## PP_4573 (ATPase, AAA family) in Pseudomonas putida [Q88E93]

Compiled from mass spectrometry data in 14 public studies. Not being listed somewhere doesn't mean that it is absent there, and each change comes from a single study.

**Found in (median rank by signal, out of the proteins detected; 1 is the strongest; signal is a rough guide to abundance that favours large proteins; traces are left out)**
cultured cells  no. 540 of 2000 (14 studies, middle half 490 to 720)

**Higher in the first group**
Pseudomonas putida KT2440 cells in early exponential growth | 30 mM NaF vs no NaF in PP_3125 deletion | 1.9-fold (n=3)
Pseudomonas putida KT2440 cells in early exponential growth | 0.2 mM NaF vs no NaF in crcB deletion | 1.5-fold (n=3)

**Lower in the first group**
Pseudomonas putida KT2440 strain HGL0638 cultured in M9 glucose medium | isoprenol vs no isoprenol | 1.6-fold (n=3)